# Mesocricetus auratus Malonyl-CoA-acyl carrier protein transacylase mitochondrial (Mcat)

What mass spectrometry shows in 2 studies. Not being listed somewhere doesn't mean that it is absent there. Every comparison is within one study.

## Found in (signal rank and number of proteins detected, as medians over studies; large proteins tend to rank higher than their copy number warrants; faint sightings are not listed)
inferior colliculus; no. 2400 of 5000 (1 study)
BHK-21 cells; no. 3100 of 7000 (1 study)

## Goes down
4 °C cold exposure vs 37 °C, in hamster BHK-21 fibroblast cells: 1.4× (n=4)